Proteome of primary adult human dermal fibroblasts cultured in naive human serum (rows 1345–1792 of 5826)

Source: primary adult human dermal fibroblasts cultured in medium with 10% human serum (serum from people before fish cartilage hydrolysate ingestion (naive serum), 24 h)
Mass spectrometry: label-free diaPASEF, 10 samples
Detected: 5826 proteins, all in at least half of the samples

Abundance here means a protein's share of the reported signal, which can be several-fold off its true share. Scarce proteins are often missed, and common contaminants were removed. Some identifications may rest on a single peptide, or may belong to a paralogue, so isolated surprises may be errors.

rank	gene	name	share (ppm)	detected_in
1345	VAMP3	Vesicle-associated membrane protein 3	110	10/10
1346	MAPRE3	Microtubule-associated protein RP/EB family member 3	110	10/10
1347	PARP4	Protein mono-ADP-ribosyltransferase PARP4	110	10/10
1348	KPNA1	Importin subunit alpha-5	110	10/10
1349	UBR4	E3 ubiquitin-protein ligase UBR4	110	10/10
1350	FIP1L1	Pre-mRNA 3'-end-processing factor FIP1	110	10/10
1351	GNS	N-acetylglucosamine-6-sulfatase	110	10/10
1352	SAR1B	Small COPII coat GTPase SAR1B	110	10/10
1353	GIPC1	PDZ domain-containing protein GIPC1	110	10/10
1354	MRTO4	mRNA turnover protein 4 homolog	110	10/10
1355	MAGOHB	Protein mago nashi homolog 2	110	10/10
1356	SRSF5	Serine/arginine-rich splicing factor 5	110	10/10
1357	NOTCH2	Neurogenic locus notch homolog protein 2	110	10/10
1358	PFKL	ATP-dependent 6-phosphofructokinase, liver type	110	10/10
1359	ELOVL5	Very long chain fatty acid elongase 5	110	10/10
1360	ASNS	Asparagine synthetase [glutamine-hydrolyzing]	110	10/10
1361	SF1	Splicing factor 1	110	10/10
1362	ALDH16A1	Aldehyde dehydrogenase family 16 member A1	110	10/10
1363	ECH1	Delta(3,5)-Delta(2,4)-dienoyl-CoA isomerase, mitochondrial	110	10/10
1364	MRPL12	Large ribosomal subunit protein bL12m	110	10/10
1365	GNA13	Guanine nucleotide-binding protein subunit alpha-13	110	10/10
1366	MRPL4	Large ribosomal subunit protein uL4m	110	10/10
1367	AMPD2	AMP deaminase 2	110	10/10
1368	SRP19	Signal recognition particle 19 kDa protein	110	10/10
1369	PAPSS2	Bifunctional 3'-phosphoadenosine 5'-phosphosulfate synthase 2	110	10/10
1370	SCAF4	SR-related and CTD-associated factor 4	110	10/10
1371	U2SURP	U2 snRNP-associated SURP motif-containing protein	110	10/10
1372	YTHDF2	YTH domain-containing family protein 2	110	10/10
1373	STAM	Signal transducing adapter molecule 1	110	10/10
1374	NCKAP1	Nck-associated protein 1	110	10/10
1375	BCAR1	Breast cancer anti-estrogen resistance protein 1	100	10/10
1376	DNASE2	Deoxyribonuclease-2-alpha	100	10/10
1377	TM9SF2	Transmembrane 9 superfamily member 2	100	10/10
1378	TJP1	Tight junction protein 1	100	10/10
1379	NUP54	Nucleoporin p54	100	10/10
1380	APPL1	DCC-interacting protein 13-alpha	100	10/10
1381	MARCKSL1	MARCKS-related protein	100	10/10
1382	MKKS	Alternative protein MKKS	100	10/10
1383	LSM12	Protein LSM12	100	10/10
1384	CKAP5	Cytoskeleton-associated protein 5	100	10/10
1385	HEBP2	Heme-binding protein 2	100	10/10
1386	ISLR	Immunoglobulin superfamily containing leucine-rich repeat protein	100	10/10
1387	DNM2	Dynamin-2	100	10/10
1388	CSNK2A1/CSNK2A3	Casein kinase II subunit alpha	100	10/10
1389	ARFGAP2	ADP-ribosylation factor GTPase-activating protein 2	100	10/10
1390	GTF2A1	Transcription initiation factor IIA subunit 1	100	10/10
1391	SKIC2	Superkiller complex protein 2	100	10/10
1392	RAC2	Ras-related C3 botulinum toxin substrate 2	100	10/10
1393	SORD	Sorbitol dehydrogenase	100	10/10
1394	AK3	GTP:AMP phosphotransferase AK3, mitochondrial	100	10/10
1395	HLA-C	HLA class I histocompatibility antigen, C alpha chain	100	10/10
1396	GLIPR2	Golgi-associated plant pathogenesis-related protein 1	100	10/10
1397	SGTB	Small glutamine-rich tetratricopeptide repeat-containing protein beta	100	10/10
1398	ESD	S-formylglutathione hydrolase	100	10/10
1399	NDUFS2	NADH dehydrogenase [ubiquinone] iron-sulfur protein 2, mitochondrial	100	10/10
1400	NAE1	NEDD8-activating enzyme E1 regulatory subunit	100	10/10
1401	B2M	Beta-2-microglobulin	100	10/10
1402	RBM3	RNA-binding protein 3	100	10/10
1403	RANBP2	E3 SUMO-protein ligase RanBP2	100	10/10
1404	EPS8L2	Epidermal growth factor receptor kinase substrate 8-like protein 2	100	10/10
1405	RRM2	Ribonucleoside-diphosphate reductase subunit M2	100	10/10
1406	CUL2	Cullin-2	100	10/10
1407	IFI16	Gamma-interferon-inducible protein 16	100	10/10
1408	POFUT1	GDP-fucose protein O-fucosyltransferase 1	100	10/10
1409	PGM3	Phosphoacetylglucosamine mutase	100	10/10
1410	CORO1B	Coronin-1B	100	10/10
1411	AGPS	Alkyldihydroxyacetonephosphate synthase, peroxisomal	100	10/10
1412	MACF1	Microtubule-actin cross-linking factor 1, isoforms 1/2/3/4/5	100	10/10
1413	ME2	NAD-dependent malic enzyme, mitochondrial	100	10/10
1414	CASP3	Caspase-3	100	10/10
1415	SGCD	Delta-sarcoglycan	100	10/10
1416	IPO4	Importin-4	100	10/10
1417	CSPG4	Chondroitin sulfate proteoglycan 4	100	10/10
1418	CRKL	Crk-like protein	100	10/10
1419	DNAJB4	DnaJ homolog subfamily B member 4	100	10/10
1420	HINT1	Adenosine 5'-monophosphoramidase HINT1	100	10/10
1421	DDX39A	ATP-dependent RNA helicase DDX39A	100	10/10
1422	PMVK	Phosphomevalonate kinase	100	10/10
1423	ARHGAP17	Rho GTPase-activating protein 17	100	10/10
1424	EPS8	Epidermal growth factor receptor kinase substrate 8	100	10/10
1425	OGT	UDP-N-acetylglucosamine--peptide N-acetylglucosaminyltransferase 110 kDa subunit	99	10/10
1426	PRNP	Major prion protein	99	10/10
1427	AP3S1	AP-3 complex subunit sigma-1	99	10/10
1428	SUMO2	Small ubiquitin-related modifier 2	99	10/10
1429	DNAJA2	DnaJ homolog subfamily A member 2	99	10/10
1430	MAN2A1	Alpha-mannosidase 2	99	10/10
1431	GEMIN6	Gem-associated protein 6	99	10/10
1432	SNX5	Sorting nexin-5	99	10/10
1433	SLC7A5	Large neutral amino acids transporter small subunit 1	99	10/10
1434	KDELR3	ER lumen protein-retaining receptor 3	99	10/10
1435	NAGA	Alpha-N-acetylgalactosaminidase	98	10/10
1436	ARL2	ADP-ribosylation factor-like protein 2	98	10/10
1437	CYB5A	Cytochrome b5	98	10/10
1438	IGF2BP3	Insulin-like growth factor 2 mRNA-binding protein 3	98	10/10
1439	EML4	Echinoderm microtubule-associated protein-like 4	98	10/10
1440	CHLSN	Protein cholesin	98	10/10
1441	GMPPB	Mannose-1-phosphate guanylyltransferase catalytic subunit beta	98	10/10
1442	PSMC4	26S proteasome regulatory subunit 6B	98	10/10
1443	NRDC	Nardilysin	98	10/10
1444	RABEP1	Rab GTPase-binding effector protein 1	98	10/10
1445	UBA2	SUMO-activating enzyme subunit 2	97	10/10
1446	GALM	Galactose mutarotase	97	10/10
1447	DNAJA3	DnaJ homolog subfamily A member 3, mitochondrial	97	10/10
1448	TOMM70	Mitochondrial import receptor subunit TOM70	97	10/10
1449	LTBP1	Latent-transforming growth factor beta-binding protein 1	97	10/10
1450	GRSF1	G-rich sequence factor 1	97	10/10
1451	NDUFA12	NADH dehydrogenase [ubiquinone] 1 alpha subcomplex subunit 12	97	10/10
1452	NUP35	Nucleoporin NUP35	97	10/10
1453	CCDC12	Coiled-coil domain-containing protein 12	97	10/10
1454	ECE1	Endothelin-converting enzyme 1	97	10/10
1455	FHL1	Four and a half LIM domains protein 1	97	10/10
1456	CHIC2	Cysteine-rich hydrophobic domain-containing protein 2	97	10/10
1457	CDK5RAP3	CDK5 regulatory subunit-associated protein 3	96	10/10
1458	TXLNA	Alpha-taxilin	96	10/10
1459	SNRPGP15/SNRPG	Putative small nuclear ribonucleoprotein G-like protein 15	96	10/10
1460	ADPRS	ADP-ribosylhydrolase ARH3	96	10/10
1461	CCDC47	PAT complex subunit CCDC47	96	10/10
1462	EMC4	ER membrane protein complex subunit 4	96	10/10
1463	TRIM3	Tripartite motif-containing protein 3	96	10/10
1464	RIC8A	Chaperone Ric-8A	96	10/10
1465	PRPF6	Pre-mRNA-processing factor 6	96	10/10
1466	PRPF4	U4/U6 small nuclear ribonucleoprotein Prp4	96	10/10
1467	LONP1	Lon protease homolog, mitochondrial	96	10/10
1468	WDR18	WD repeat-containing protein 18	96	10/10
1469	NUMB	Protein numb homolog	96	10/10
1470	PRMT5	Protein arginine N-methyltransferase 5	96	10/10
1471	AFG2A	ATPase family gene 2 protein homolog A	95	10/10
1472	PRRC2C	Protein PRRC2C	95	10/10
1473	PRPS2	Ribose-phosphate pyrophosphokinase 2	95	10/10
1474	NOP56	Nucleolar protein 56	95	10/10
1475	TRAPPC3	Trafficking protein particle complex subunit 3	95	10/10
1476	TGFB1I1	Transforming growth factor beta-1-induced transcript 1 protein	95	10/10
1477	ENAH	Protein enabled homolog	95	10/10
1478	AK5	Adenylate kinase isoenzyme 5	95	10/10
1479	MACROH2A1	Core histone macro-H2A.1	95	10/10
1480	OXCT1	Succinyl-CoA:3-ketoacid coenzyme A transferase 1, mitochondrial	95	10/10
1481	ABHD10	Palmitoyl-protein thioesterase ABHD10, mitochondrial	94	10/10
1482	STX4	Syntaxin-4	94	10/10
1483	GYS1	Glycogen [starch] synthase, muscle	94	10/10
1484	PPM1F	Protein phosphatase 1F	94	10/10
1485	ASS1	Argininosuccinate synthase	94	10/10
1486	NDUFB4	NADH dehydrogenase [ubiquinone] 1 beta subcomplex subunit 4	94	10/10
1487	DLAT	Dihydrolipoyllysine-residue acetyltransferase component of pyruvate dehydrogenase complex, mitochondrial	94	10/10
1488	SRSF11	Serine/arginine-rich splicing factor 11	94	10/10
1489	HMGA2	High mobility group protein HMGI-C	94	10/10
1490	ITGB5	Integrin beta-5	94	10/10
1491	UFD1	Ubiquitin recognition factor in ER-associated degradation protein 1	93	10/10
1492	AP2A2	AP-2 complex subunit alpha-2	93	10/10
1493	WDFY1	WD repeat and FYVE domain-containing protein 1	93	10/10
1494	MSRB3	Methionine-R-sulfoxide reductase B3	93	10/10
1495	YME1L1	ATP-dependent zinc metalloprotease YME1L1	93	10/10
1496	RAP2C	Ras-related protein Rap-2c	93	10/10
1497	TRAM2	Translocating chain-associated membrane protein 2	93	10/10
1498	MTA2	Metastasis-associated protein MTA2	93	10/10
1499	PPP2R5E	Serine/threonine-protein phosphatase 2A 56 kDa regulatory subunit epsilon isoform	93	10/10
1500	DIAPH1	Protein diaphanous homolog 1	93	10/10
1501	MRPS22	Small ribosomal subunit protein mS22	93	10/10
1502	ELOVL1	Very long chain fatty acid elongase 1	93	10/10
1503	PCYT1A	Choline-phosphate cytidylyltransferase A	93	10/10
1504	RTCA	RNA 3'-terminal phosphate cyclase	92	10/10
1505	PKN2	Serine/threonine-protein kinase N2	92	10/10
1506	ERC1	ELKS/Rab6-interacting/CAST family member 1	92	10/10
1507	CPSF7	Cleavage and polyadenylation specificity factor subunit 7	92	10/10
1508	STAM2	Signal transducing adapter molecule 2	92	10/10
1509	METAP2	Methionine aminopeptidase 2	92	10/10
1510	TXNDC12	Thioredoxin domain-containing protein 12	92	10/10
1511	NEXN	Nexilin	92	10/10
1512	UMPS	Uridine 5'-monophosphate synthase	92	10/10
1513	ABI1	Abl interactor 1	92	10/10
1514	FKBP14	Peptidyl-prolyl cis-trans isomerase FKBP14	91	10/10
1515	DDRGK1	DDRGK domain-containing protein 1	91	10/10
1516	PPT1	Palmitoyl-protein thioesterase 1	91	10/10
1517	AIDA	Axin interactor, dorsalization-associated protein	91	10/10
1518	EIF2B1	Translation initiation factor eIF2B subunit alpha	91	10/10
1519	NNT	NAD(P) transhydrogenase, mitochondrial	91	10/10
1520	FKBP11	Peptidyl-prolyl cis-trans isomerase FKBP11	91	10/10
1521	DGKA	Diacylglycerol kinase alpha	91	10/10
1522	SLC16A1	Monocarboxylate transporter 1	91	10/10
1523	CIAPIN1	Anamorsin	91	10/10
1524	PDXK	Pyridoxal kinase	91	10/10
1525	PACSIN2	Protein kinase C and casein kinase substrate in neurons protein 2	91	10/10
1526	PDIA5	Protein disulfide-isomerase A5	91	10/10
1527	PFDN5	Prefoldin subunit 5	91	10/10
1528	PTPN1	Tyrosine-protein phosphatase non-receptor type 1	91	10/10
1529	GPC1	Glypican-1	90	10/10
1530	ACSL3	Fatty acid CoA ligase Acsl3	90	10/10
1531	IARS2	Isoleucine--tRNA ligase, mitochondrial	90	10/10
1532	VPS28	Vacuolar protein sorting-associated protein 28 homolog	90	10/10
1533	BCLAF1	Bcl-2-associated transcription factor 1	90	10/10
1534	UROD	Uroporphyrinogen decarboxylase	90	10/10
1535	PSMA2	Proteasome subunit alpha type-2	90	10/10
1536	ALDH2	Aldehyde dehydrogenase, mitochondrial	90	10/10
1537	HK2	Hexokinase-2	90	10/10
1538	DERA	Deoxyribose-phosphate aldolase	90	10/10
1539	UBFD1	Ubiquitin domain-containing protein UBFD1	89	10/10
1540	CUTA	Protein CutA	89	10/10
1541	KTN1	Kinectin	89	10/10
1542	MGLL	Monoglyceride lipase	89	10/10
1543	EDC4	Enhancer of mRNA-decapping protein 4	89	10/10
1544	HACD3	Very-long-chain (3R)-3-hydroxyacyl-CoA dehydratase 3	89	10/10
1545	NAPG	Gamma-soluble NSF attachment protein	89	10/10
1546	EIF2B3	Translation initiation factor eIF2B subunit gamma	89	10/10
1547	TBCD	Tubulin-specific chaperone D	89	10/10
1548	SPCS3	Signal peptidase complex subunit 3	89	10/10
1549	MRPL58	Large ribosomal subunit protein mL62	89	10/10
1550	LANCL2	LanC-like protein 2	89	10/10
1551	RBM25	RNA-binding protein 25	88	10/10
1552	MYLK	Myosin light chain kinase, smooth muscle	88	10/10
1553	ZFR	Zinc finger RNA-binding protein	88	10/10
1554	GPX4	Phospholipid hydroperoxide glutathione peroxidase GPX4	88	10/10
1555	SMC1A	Structural maintenance of chromosomes protein 1A	88	10/10
1556	MOB4	MOB-like protein phocein	88	10/10
1557	OGFR	Opioid growth factor receptor	88	10/10
1558	DCTD	Deoxycytidylate deaminase	88	10/10
1559	PDE12	2',5'-phosphodiesterase 12	88	10/10
1560	ESYT2	Extended synaptotagmin-2	88	10/10
1561	PGM2	Phosphopentomutase	88	10/10
1562	VKORC1	Vitamin K epoxide reductase complex subunit 1	88	10/10
1563	GGH	Gamma-glutamyl hydrolase	88	10/10
1564	Q6ZSR9	Uncharacterized protein FLJ45252	88	10/10
1565	ABCD3	ATP-binding cassette sub-family D member 3	88	10/10
1566	NPM3	Nucleoplasmin-3	88	10/10
1567	RHOG	Rho-related GTP-binding protein RhoG	88	10/10
1568	POLR2H	DNA-directed RNA polymerases I, II, and III subunit RPABC3	88	10/10
1569	MAML1	Mastermind-like protein 1	87	8/10
1570	PMPCB	Mitochondrial-processing peptidase subunit beta	87	10/10
1571	PPP1R14B	Protein phosphatase 1 regulatory subunit 14B	87	10/10
1572	PGM2L1	Glucose 1,6-bisphosphate synthase	87	10/10
1573	SRSF10	Serine/arginine-rich splicing factor 10	87	10/10
1574	SETD3	Actin-histidine N-methyltransferase	87	10/10
1575	MGAT1	Alpha-1,3-mannosyl-glycoprotein 2-beta-N-acetylglucosaminyltransferase	87	10/10
1576	PLCD1	1-phosphatidylinositol 4,5-bisphosphate phosphodiesterase delta-1	87	10/10
1577	NIBAN1	Protein Niban 1	87	10/10
1578	PFDN2	Prefoldin subunit 2	87	10/10
1579	IMPA1	Inositol monophosphatase 1	87	10/10
1580	TSNAX	Translin-associated protein X	87	10/10
1581	APEH	Acylamino-acid-releasing enzyme	87	10/10
1582	ADRM1	Proteasomal ubiquitin receptor ADRM1	87	10/10
1583	WASF2	Actin-binding protein WASF2	87	10/10
1584	SPTLC1	Serine palmitoyltransferase 1	87	10/10
1585	CSK	Tyrosine-protein kinase CSK	87	10/10
1586	ATP2B1	Plasma membrane calcium-transporting ATPase 1	86	10/10
1587	ESF1	ESF1 homolog	86	10/10
1588	TCOF1	Treacle protein	86	10/10
1589	UCHL5	Ubiquitin carboxyl-terminal hydrolase isozyme L5	86	10/10
1590	SKIC8	Superkiller complex protein 8	86	10/10
1591	OSBP	Oxysterol-binding protein 1	86	10/10
1592	NOP2	28S rRNA (cytosine(4447)-C(5))-methyltransferase	86	10/10
1593	RRAS	Ras-related protein R-Ras	86	10/10
1594	ATP5MF	ATP synthase F(0) complex subunit f, mitochondrial	86	10/10
1595	RAVER1	Ribonucleoprotein PTB-binding 1	85	10/10
1596	KIFBP	KIF-binding protein	85	10/10
1597	PACSIN3	Protein kinase C and casein kinase substrate in neurons protein 3	85	10/10
1598	COA6	Cytochrome c oxidase assembly factor 6 homolog	85	10/10
1599	PMPCA	Mitochondrial-processing peptidase subunit alpha	85	10/10
1600	LRRFIP2	Leucine-rich repeat flightless-interacting protein 2	85	10/10
1601	DNAJC13	DnaJ homolog subfamily C member 13	85	10/10
1602	TMOD3	Tropomodulin-3	85	10/10
1603	BAD	Bcl2-associated agonist of cell death	85	10/10
1604	EIF4A3	Eukaryotic initiation factor 4A-III	85	10/10
1605	AGFG1	Arf-GAP domain and FG repeat-containing protein 1	85	10/10
1606	ERGIC1	Endoplasmic reticulum-Golgi intermediate compartment protein 1	85	10/10
1607	ACIN1	Apoptotic chromatin condensation inducer in the nucleus	85	10/10
1608	TNFRSF12A	Tumor necrosis factor receptor superfamily member 12A	85	9/10
1609	PTPN11	Tyrosine-protein phosphatase non-receptor type 11	85	10/10
1610	TMEM263	Transmembrane protein 263	85	10/10
1611	MAP2K3	Dual specificity mitogen-activated protein kinase kinase 3	85	10/10
1612	CUL4B	Cullin-4B	84	10/10
1613	MALT1	Mucosa-associated lymphoid tissue lymphoma translocation protein 1	84	10/10
1614	RPA2	Replication protein A 32 kDa subunit	84	10/10
1615	SART1	U4/U6.U5 tri-snRNP-associated protein 1	84	10/10
1616	TYMP	Thymidine phosphorylase	84	10/10
1617	CCN2	CCN family member 2	84	10/10
1618	CDH2	Cadherin-2	84	10/10
1619	PLXNB2	Plexin-B2	84	10/10
1620	JCHAIN	Immunoglobulin J chain	84	10/10
1621	MEMO1	Protein MEMO1	84	10/10
1622	COPS6	COP9 signalosome complex subunit 6	84	10/10
1623	NDUFA13	NADH dehydrogenase [ubiquinone] 1 alpha subcomplex subunit 13	84	10/10
1624	MRPS18B	Small ribosomal subunit protein mS40	84	10/10
1625	PTBP3	Polypyrimidine tract-binding protein 3	84	10/10
1626	CD59	CD59 glycoprotein	84	10/10
1627	MFSD1	Lysosomal dipeptide transporter MFSD1	83	10/10
1628	PPFIBP1	Liprin-beta-1	83	10/10
1629	ECHS1	Enoyl-CoA hydratase, mitochondrial	83	10/10
1630	RPS16	Small ribosomal subunit protein uS9	83	10/10
1631	GGCT	Gamma-glutamylcyclotransferase	83	10/10
1632	USP7	Ubiquitin carboxyl-terminal hydrolase 7	83	10/10
1633	PTMS	Parathymosin	83	10/10
1634	UQCR10	Cytochrome b-c1 complex subunit 9	83	10/10
1635	SPNS1	Protein spinster homolog 1	83	10/10
1636	HBS1L	HBS1-like protein	83	10/10
1637	TIPRL	TIP41-like protein	83	10/10
1638	TECR	Very-long-chain enoyl-CoA reductase	83	10/10
1639	TTLL12	Tubulin--tyrosine ligase-like protein 12	83	10/10
1640	ADGRE5	Adhesion G protein-coupled receptor E5	83	10/10
1641	ACOT9	Acyl-coenzyme A thioesterase 9, mitochondrial	83	10/10
1642	DFFA	DNA fragmentation factor subunit alpha	83	10/10
1643	UBE2I	SUMO-conjugating enzyme UBC9	82	10/10
1644	CDKN2AIPNL	CDKN2AIP N-terminal-like protein	82	10/10
1645	MCM7	DNA replication licensing factor MCM7	82	10/10
1646	ATOX1	Copper transport protein ATOX1	82	10/10
1647	TMTC3	Protein O-mannosyl-transferase TMTC3	82	10/10
1648	NDUFV2	NADH dehydrogenase [ubiquinone] flavoprotein 2, mitochondrial	82	10/10
1649	POLDIP3	Polymerase delta-interacting protein 3	82	10/10
1650	PPP4R1	Serine/threonine-protein phosphatase 4 regulatory subunit 1	82	10/10
1651	SF3B4	Splicing factor 3B subunit 4	82	10/10
1652	CIRBP	Cold-inducible RNA-binding protein	82	10/10
1653	SVIL	Supervillin	82	10/10
1654	DDX6	Probable ATP-dependent RNA helicase DDX6	81	10/10
1655	MTREX	Exosome RNA helicase MTR4	81	10/10
1656	SPART	Spartin	81	10/10
1657	TMF1	TATA element modulatory factor	81	10/10
1658	TM9SF4	Transmembrane 9 superfamily member 4	81	10/10
1659	ELOC	Elongin-C	81	10/10
1660	NUFIP2	FMR1-interacting protein NUFIP2	81	10/10
1661	HGS	Hepatocyte growth factor-regulated tyrosine kinase substrate	81	10/10
1662	PPIF	Peptidyl-prolyl cis-trans isomerase F, mitochondrial	81	10/10
1663	PYCR2	Pyrroline-5-carboxylate reductase 2	81	10/10
1664	ARMCX3	Armadillo repeat-containing X-linked protein 3	81	10/10
1665	IMPDH1	Inosine-5'-monophosphate dehydrogenase 1	80	10/10
1666	PPA2	Inorganic pyrophosphatase 2, mitochondrial	80	10/10
1667	ZW10	Centromere/kinetochore protein zw10 homolog	80	10/10
1668	PSMB3	Proteasome subunit beta type-3	80	10/10
1669	GALK1	Galactokinase	80	10/10
1670	PPP1R12C	Protein phosphatase 1 regulatory subunit 12C	80	10/10
1671	CCDC50	Coiled-coil domain-containing protein 50	80	10/10
1672	UQCRC1	Cytochrome b-c1 complex subunit 1, mitochondrial	80	10/10
1673	UBA5	Ubiquitin-like modifier-activating enzyme 5	80	10/10
1674	FXR2	RNA-binding protein FXR2	80	10/10
1675	PCLAF	PCNA-associated factor	80	10/10
1676	YIF1B	Protein YIF1B	80	10/10
1677	ITGAV	Integrin alpha-V	80	10/10
1678	TIAL1	Nucleolysin TIAR	80	10/10
1679	NSDHL	Sterol-4-alpha-carboxylate 3-dehydrogenase, decarboxylating	80	10/10
1680	CISD2	CDGSH iron-sulfur domain-containing protein 2	80	10/10
1681	MXRA8	Matrix remodeling-associated protein 8	80	10/10
1682	NUP205	Nuclear pore complex protein Nup205	80	10/10
1683	GMPPA	Mannose-1-phosphate guanylyltransferase regulatory subunit alpha	79	10/10
1684	U2AF1	Splicing factor U2AF 35 kDa subunit	79	10/10
1685	G3BP2	Ras GTPase-activating protein-binding protein 2	79	10/10
1686	RMDN1	Regulator of microtubule dynamics protein 1	79	10/10
1687	STRN	Striatin	79	10/10
1688	RPL21	Large ribosomal subunit protein eL21	79	10/10
1689	NCAPD2	Condensin complex subunit 1	79	10/10
1690	SFT2D2	Vesicle transport protein SFT2B	79	10/10
1691	SCCPDH	Saccharopine dehydrogenase-like oxidoreductase	79	10/10
1692	PCYOX1	Prenylcysteine oxidase 1	78	10/10
1693	COPS3	COP9 signalosome complex subunit 3	78	10/10
1694	NCOA5	Nuclear receptor coactivator 5	78	10/10
1695	PIH1D1	PIH1 domain-containing protein 1	78	10/10
1696	PFKM	ATP-dependent 6-phosphofructokinase, muscle type	78	10/10
1697	TCEAL3	Transcription elongation factor A protein-like 3	78	10/10
1698	CDK1	Cyclin-dependent kinase 1	78	10/10
1699	STRN4	Striatin-4	78	10/10
1700	AKAP12	A-kinase anchor protein 12	78	10/10
1701	UBA3	NEDD8-activating enzyme E1 catalytic subunit	78	10/10
1702	WDR44	WD repeat-containing protein 44	78	10/10
1703	NFYB	Nuclear transcription factor Y subunit beta	78	10/10
1704	CCDC80	Coiled-coil domain-containing protein 80	78	10/10
1705	MRPS7	Small ribosomal subunit protein uS7m	78	10/10
1706	MMP14	Matrix metalloproteinase-14	78	10/10
1707	POLR2B	DNA-directed RNA polymerase II subunit RPB2	78	10/10
1708	GAPVD1	GTPase-activating protein and VPS9 domain-containing protein 1	78	10/10
1709	GOLIM4	Golgi integral membrane protein 4	77	10/10
1710	IDI1	Isopentenyl-diphosphate Delta-isomerase 1	77	10/10
1711	ARFIP1	Arfaptin-1	77	10/10
1712	AXL	Tyrosine-protein kinase receptor UFO	77	10/10
1713	CD47	Leukocyte surface antigen CD47	77	10/10
1714	PRPF40A	Pre-mRNA-processing factor 40 homolog A	77	10/10
1715	DNAJB1	DnaJ homolog subfamily B member 1	77	10/10
1716	EVA1A	Protein eva-1 homolog A	77	10/10
1717	CDC5L	Cell division cycle 5-like protein	77	10/10
1718	ARF5	ADP-ribosylation factor 5	77	10/10
1719	APOL2	Apolipoprotein L2	77	10/10
1720	COPS2	COP9 signalosome complex subunit 2	77	10/10
1721	DHCR7	7-dehydrocholesterol reductase	76	10/10
1722	HP1BP3	Heterochromatin protein 1-binding protein 3	76	10/10
1723	MTHFD1L	Monofunctional C1-tetrahydrofolate synthase, mitochondrial	76	10/10
1724	ABHD14B	Putative protein-lysine deacylase ABHD14B	76	10/10
1725	DTD1	D-aminoacyl-tRNA deacylase 1	76	10/10
1726	HCFC1	Host cell factor 1	76	10/10
1727	PBDC1	Protein PBDC1	76	10/10
1728	SMC3	Structural maintenance of chromosomes protein 3	76	10/10
1729	MRPL24	Large ribosomal subunit protein uL24m	76	10/10
1730	LARP4B	La-related protein 4B	76	10/10
1731	RAB21	Ras-related protein Rab-21	76	10/10
1732	NENF	Neudesin	76	10/10
1733	NCAPH	Condensin complex subunit 2	76	10/10
1734	RBM10	RNA-binding protein 10	76	10/10
1735	LAYN	Layilin	76	10/10
1736	CTSA	Lysosomal protective protein	76	10/10
1737	SH3D19	SH3 domain-containing protein 19	76	10/10
1738	TOM1L2	TOM1-like protein 2	76	10/10
1739	SEC24B	Protein transport protein Sec24B	76	10/10
1740	PPP2R5C	Serine/threonine-protein phosphatase 2A 56 kDa regulatory subunit gamma isoform	76	10/10
1741	APOO	MICOS complex subunit MIC26	76	10/10
1742	MIEN1	Migration and invasion enhancer 1	76	10/10
1743	TSG101	Tumor susceptibility gene 101 protein	76	10/10
1744	GFUS	GDP-L-fucose synthase	76	10/10
1745	SLIRP	SRA stem-loop-interacting RNA-binding protein, mitochondrial	75	10/10
1746	SELENBP1	Methanethiol oxidase	75	10/10
1747	PNN	Pinin	75	10/10
1748	POLR2L	DNA-directed RNA polymerases I, II, and III subunit RPABC5	75	10/10
1749	GOLGA3	Golgin subfamily A member 3	75	10/10
1750	DDX42	ATP-dependent RNA helicase DDX42	75	10/10
1751	CBX3	Chromobox protein homolog 3	75	10/10
1752	PRPF3	U4/U6 small nuclear ribonucleoprotein Prp3	75	10/10
1753	TNFRSF10B	Tumor necrosis factor receptor superfamily member 10B	75	10/10
1754	SARS1	Serine--tRNA ligase, cytoplasmic	75	10/10
1755	CPOX	Oxygen-dependent coproporphyrinogen-III oxidase, mitochondrial	75	10/10
1756	NHLRC2	NHL repeat-containing protein 2	75	10/10
1757	XPOT	Exportin-T	75	10/10
1758	IFITM1/IFITM3/IFITM2	Interferon-induced transmembrane protein 1	75	10/10
1759	COTL1	Coactosin-like protein	75	10/10
1760	RPL35A	Large ribosomal subunit protein eL33	75	10/10
1761	TMEM192	Transmembrane protein 192	75	10/10
1762	AMDHD2	N-acetylglucosamine-6-phosphate deacetylase	75	10/10
1763	MAP4K4	Mitogen-activated protein kinase kinase kinase kinase 4	75	10/10
1764	TIMM44	Mitochondrial import inner membrane translocase subunit TIM44	75	10/10
1765	TOR1AIP2	Torsin-1A-interacting protein 2	74	10/10
1766	LUC7L3	Luc7-like protein 3	74	10/10
1767	SNRPD1	Small nuclear ribonucleoprotein Sm D1	74	10/10
1768	MRPL54	Large ribosomal subunit protein mL54	74	10/10
1769	RPL36A	Large ribosomal subunit protein eL42	74	10/10
1770	SEPHS1	Selenide, water dikinase 1	74	10/10
1771	FTH1	Ferritin heavy chain	74	10/10
1772	PLD3	5'-3' exonuclease PLD3	74	10/10
1773	AAMP	Angio-associated migratory cell protein	74	10/10
1774	SLC38A5	Sodium-coupled neutral amino acid transporter 5	74	10/10
1775	PYCARD	Apoptosis-associated speck-like protein containing a CARD	74	10/10
1776	RAB1A	Ras-related protein Rab-1A	74	10/10
1777	PPIC	Peptidyl-prolyl cis-trans isomerase C	74	10/10
1778	NCAPG	Condensin complex subunit 3	74	10/10
1779	MAP4K5	Mitogen-activated protein kinase kinase kinase kinase 5	74	10/10
1780	PHLDB1	Pleckstrin homology-like domain family B member 1	74	10/10
1781	DOCK10	Dedicator of cytokinesis protein 10	73	10/10
1782	ZNF185	Zinc finger protein 185	73	10/10
1783	CNRIP1	CB1 cannabinoid receptor-interacting protein 1	73	10/10
1784	NCSTN	Nicastrin	73	10/10
1785	ACOT1	Acyl-coenzyme A thioesterase 1	73	10/10
1786	RUFY1	RUN and FYVE domain-containing protein 1	73	10/10
1787	GTF2I	General transcription factor II-I	73	10/10
1788	NUDT5	ADP-sugar pyrophosphatase	73	10/10
1789	GREM1	Gremlin-1	73	10/10
1790	HLA-A	HLA class I histocompatibility antigen, A alpha chain	73	10/10
1791	FGF2	Fibroblast growth factor 2	73	10/10
1792	AARSD1	Alanyl-tRNA editing protein Aarsd1	73	10/10